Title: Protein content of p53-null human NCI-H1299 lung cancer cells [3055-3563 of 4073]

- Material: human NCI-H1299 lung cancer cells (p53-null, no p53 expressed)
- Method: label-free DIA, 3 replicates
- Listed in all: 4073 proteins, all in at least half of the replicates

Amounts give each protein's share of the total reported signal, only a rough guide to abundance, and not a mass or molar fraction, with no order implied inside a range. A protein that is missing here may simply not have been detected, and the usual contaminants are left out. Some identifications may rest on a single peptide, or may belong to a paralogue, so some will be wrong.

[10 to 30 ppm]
- ABCD1
- ABRAXAS2
- ACADSB
- ACAP2
- ACD
- ACTR10
- ADAM17
- ADNP
- AFAP1
- AGO2
- AGPAT1
- AHCTF1
- AKAP17A
- ALG8
- AMFR
- ANAPC4
- ANO10
- APOBEC3C
- APOOL
- APP
- ARAP1
- ARFGAP2
- ARFGAP3
- ARFGEF2
- ARFGEF3
- ARFIP1
- ARHGEF10
- ARID1A
- ARID1B
- ARMC8
- ASAH1
- ATM
- ATP2B4
- ATP5IF1
- ATPAF2
- AVL9
- AXL
- BABAM2
- BAIAP2
- BCAM
- BCAT1
- BCAT2
- BICD1
- BOD1
- BOD1L1
- BPGM
- BPHL
- BPNT2
- BRD2
- BRD3
- C19orf47
- C2orf49
- C5orf22
- CALCOCO2
- CARMIL2
- CARS2
- CASP6
- CAV1
- CBX8
- CCNH
- CCNK
- CD276
- CD81
- CD99L2
- CDC123
- CDC20
- CDC23
- CDC40
- CDK13
- CDK4
- CDKN2AIP
- CDS2
- CEBPB
- CENPV
- CEP250
- CERT1
- CETN3
- CFAP298
- CGGBP1
- CHAF1A
- CHAF1B
- CHAMP1
- CHCHD6
- CHD8
- CHID1
- CIP2A
- CKS2
- CLIP2
- CLPTM1
- CLPTM1L
- CNOT3
- CNOT4
- CNOT9
- COASY
- COG2
- COMMD4
- COMMD9
- CPD
- CPM
- CPNE7
- CPPED1
- CPSF4
- CRABP2
- CTCF
- CTU2
- CUL7
- CYB5A
- D2HGDH
- DCAF8
- DCBLD2
- DCUN1D1
- DDX10
- DDX50
- DDX52
- DESI1
- DHX29
- DICER1
- DIDO1
- DIP2B
- DNAAF10
- DOCK10
- DPYSL5
- DVL2
- EARS2
- EEF2K
- EGLN1
- EHD2
- EHMT1
- EIF1AD
- EIF2AK4
- EIF4E2
- ELMO2
- EMC2
- EMC8
- ENAH
- ENDOG
- EPN1
- EPS8
- ERAL1
- ERBIN
- ERCC6L
- ERGIC1
- ERGIC2
- ERGIC3
- ERI3
- EXD2
- EXOC1
- EXOC6B
- EXOC7
- FADD
- FAM83D
- FAM9C
- FAR1
- FBXO30
- FECH
- FKBP5
- FLOT2
- FSD1
- GABARAP
- GALNS
- GFER
- GGCX
- GIT1
- GLDC
- GLIPR2
- GLTP
- GLYR1
- GM2A
- GMDS
- GMPR2
- GNAQ
- GNL3L
- GOLGA5
- GOLGB1
- GOSR1
- GPAT2
- GPATCH4
- GPC1
- GPX8
- GSDME
- GSK3A
- GSKIP
- GTF2H2/GTF2H2C
- GTPBP10
- GTSF1
- HARS2
- HDHD2
- HDHD3
- HEATR6
- HECTD3
- HINT3
- HMCES
- HOMER3
- HOOK3
- HSD17B7
- HSPA13
- IER3IP1
- IFI35
- INTS1
- INTS14
- INTS2
- INTS4
- INTS5
- IRF2BP1
- ISCU
- ITCH
- KCMF1
- KDM3B
- KDSR
- KIAA0319L
- KIDINS220
- KIF1C
- KIF21A
- KIF22
- KIFBP
- KPNA1
- KRI1
- KTI12
- LAGE3
- LCMT1
- LEO1
- LGALSL
- LGMN
- LIG3
- LLPH
- LPIN1
- LRCH3
- LRCH4
- LRPAP1
- LSG1
- LSS
- LUC7L
- MAGEA1
- MAGEA6
- MAIP1
- MALT1
- MAN2B1
- MAP2K4
- MAP3K7
- MAPK14
- MBD3
- ME1
- MECR
- MED1
- MED10
- MED15
- MED17
- MED27
- MELTF
- METTL13
- METTL16
- METTL3
- MFAP1
- MGME1
- MMGT1
- MMUT
- MRPL28
- MRPL43
- MRPL55
- MRPS10
- MRPS30
- MSMO1
- MTHFSD
- MTX2
- MYO5A
- NAA35
- NAF1
- NAPG
- NCAPD3
- NCAPG2
- NCBP3
- NDRG1
- NEDD4
- NEK7
- NHLRC2
- NIBAN1
- NKAP
- NME7
- NMES1
- NNMT
- NOC3L
- NOL10
- NOL11
- NOP10
- NOP53
- NOVA2
- NSUN5
- NT5C3A
- NTHL1
- NUDT4
- NUDT9
- NUP85
- NUSAP1
- ORC5
- OTUB2
- PANK4
- PARD3
- PATL1
- PBXIP1
- PC
- PCCB
- PCYT2
- PDF
- PDK3
- PDLIM1
- PDPK1
- PEX5
- PHAX
- PHC2
- PHC3
- PHKB
- PIGS
- PIK3C3
- PLAUR
- PLEKHO2
- PLXNB2
- PMM2
- POGZ
- POLA1
- POLR3D
- POP1
- PPHLN1
- PPIP5K2
- PPM1A
- PPP1R2
- PPP1R9A
- PPP6R1
- PPP6R3
- PPWD1
- PQBP1
- PRIM1
- PRKAG1
- PRKD2
- PSMB9
- PTER
- PTGR3
- PTRH1
- PTRHD1
- PURA
- PUS7
- PYM1
- QRICH1
- RAB35
- RAB3B
- RAB8B
- RABEPK
- RAP1A
- RBBP9
- RBM19
- RBM34
- REPS1
- RETSAT
- RFT1
- RHOT2
- RIC8A
- RIF1
- RIMOC1
- RIPK1
- RMND1
- RNASET2
- RNF126
- RNGTT
- RPTOR
- RPUSD3
- RRM2B
- RRP7A
- RSBN1L
- RSRC2
- RUSF1
- SAMD4B
- SCAMP1
- SCLY
- SCRN3
- SCYL2
- SDF4
- SDHD
- SEPTIN6
- SETD7
- SGPL1
- SH2D4A
- SH3BGRL2
- SHTN1
- SIRT2
- SLC16A3
- SLC25A10
- SLC29A1
- SLC39A14
- SLC39A7
- SLC39A9
- SLC7A5
- SMAD4
- SMARCA2
- SMARCAL1
- SMPD4
- SMTN
- SNRNP27
- SNX8
- SORBS3
- SPART
- SPCS1
- SPECC1L
- SPRY4
- SRA1
- SRGAP1
- SRPK2
- SRR
- SSNA1
- STK24
- STK3
- STRIP1
- STRN4
- STX5
- STX6
- STX8
- STXBP5
- SURF6
- SVIL
- SYNJ2
- TAF6
- TAMM41
- TANGO6
- TAOK1
- TAOK3
- TARBP2
- TBC1D23
- TBC1D24
- TBC1D5
- TBC1D9B
- TBK1
- TCAF1
- TCP11L1
- TDP2
- TES
- THEM6
- THNSL1
- THUMPD3
- TIMM9
- TMLHE
- TNIK
- TOR1A
- TOR1AIP2
- TRADD
- TRAF2
- TRAPPC5
- TRIAP1
- TRIM16
- TRIM47
- TRIM56
- TRIP10
- TRMT1L
- TRMT5
- TSC2
- TSC22D2
- TSC22D4
- TSNAX
- TSR2
- TTI2
- TUBGCP2
- TWSG1
- TXNL4A
- TXNRD2
- UBE2F
- UBE2H
- UBP1
- UBXN6
- UFC1
- UPF3B
- UQCC1
- USP15
- USP24
- USP28
- USP4
- UTP11
- VIRMA
- VPS11
- VPS18
- VPS33A
- VPS37B
- VPS53
- WARS2
- WASHC2A/WASHC2C
- WASHC4
- WBP2
- WDFY1
- WDHD1
- WDR11
- WDR44
- WDR46
- WDR54
- WDR62
- WFS1
- XPNPEP3
- XYLB
- YAP1
- YBX2
- YIF1B
- YIPF3
- YJU2
- YY1
- ZC3H18
- ZCCHC3
- ZFAND2B
- ZFPL1
- ZFYVE16
- ZNF593
- ZNF598
- ZNF622
- ZWILCH
- ZZEF1